Title: DG 18:0_20:1

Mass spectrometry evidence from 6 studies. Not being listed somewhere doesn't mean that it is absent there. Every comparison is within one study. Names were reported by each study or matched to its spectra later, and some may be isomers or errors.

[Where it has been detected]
  basal ganglia (Mus musculus) — 2 studies
  cerebellum (Mus musculus) — 2 studies
  cerebral cortex (Mus musculus) — 2 studies
  hippocampus (Mus musculus) — 2 studies
  hypothalamus (Mus musculus) — 2 studies
  medulla (Mus musculus) — 2 studies
  midbrain (Mus musculus) — 2 studies
  pons (Mus musculus) — 2 studies
  thalamus (Mus musculus) — 2 studies
  superior frontal grey matter (Homo sapiens) — 1 study
  superior frontal white matter (Homo sapiens) — 1 study
  superior parietal grey matter (Homo sapiens) — 1 study
  superior parietal white matter (Homo sapiens) — 1 study
  brain (Mus musculus) — 1 study
  small intestine (Mus musculus) — 1 study
  entorhinal cortex (Mus musculus) — 1 study
  primary visual cortex (Mus musculus) — 1 study
  olfactory bulb (Mus musculus) — 1 study

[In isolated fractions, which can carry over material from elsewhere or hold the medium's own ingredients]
  skeletal muscle, mitochondria (Mus musculus) — 1 study

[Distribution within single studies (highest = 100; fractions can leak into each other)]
  Mus musculus: pons 100, medulla 96, thalamus 80, cerebellum 75, down to olfactory bulb 16

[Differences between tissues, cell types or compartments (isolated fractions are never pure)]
  cerebellum vs cerebral cortex — brain regions of 92-week-old wild-type C57BL/6N mice — 1.5-fold higher (n=16)
  olfactory bulb vs cerebral cortex — brain regions of 92-week-old wild-type C57BL/6N mice — 1.7-fold lower (n=15)